Metabolites of 50,000-generation evolved versus ancestral Escherichia coli LTEE clones in exponential growth, HILIC negative-mode LC-MS

The Long-Term Evolution Experiment has propagated twelve E. coli populations in glucose-limited minimal medium since 1988. Single clones taken at 50,000 generations from all twelve lines are pooled here as one group and compared with the two ancestral strains. Cultures were sampled two hours after transfer, during growth on glucose. Evolved cells are larger and take up glucose faster than the ancestors, and one line (Ara-3) has gained the ability to grow on the citrate present in the medium.

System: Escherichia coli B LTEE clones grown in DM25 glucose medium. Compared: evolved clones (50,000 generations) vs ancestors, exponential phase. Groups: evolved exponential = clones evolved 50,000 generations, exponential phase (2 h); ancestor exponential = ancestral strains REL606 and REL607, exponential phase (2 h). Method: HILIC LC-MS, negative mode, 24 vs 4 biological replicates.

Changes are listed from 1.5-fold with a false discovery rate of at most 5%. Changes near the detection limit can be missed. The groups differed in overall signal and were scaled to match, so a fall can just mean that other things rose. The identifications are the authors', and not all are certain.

Of 143 compounds compared, 2 were higher and 1 lower in “evolved exponential” than in “ancestor exponential”.

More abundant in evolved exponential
name	fold_change	consistent_replicates	q
N-Carbamoyl-aspartic acid	6.9×	24/24	0.02
Phosphoenolpyruvic acid	4×	22/24	0.02

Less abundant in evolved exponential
molecule	fold_change	consistent_replicates	q
Adenine	3.5×	24/24	0.01

N-carbamoyl-aspartate, an early intermediate of pyrimidine synthesis, shows the largest rise, and phosphoenolpyruvate, the donor for glucose uptake through the phosphotransferase system, is also higher. Free adenine is lower. The replicates are repeats from few individuals: the ancestor group is two strains with two cultures each, and the evolved group is twelve clones with two cultures each. Because the evolved group combines twelve independently evolved lines, a change can be driven more strongly by some lines than by others.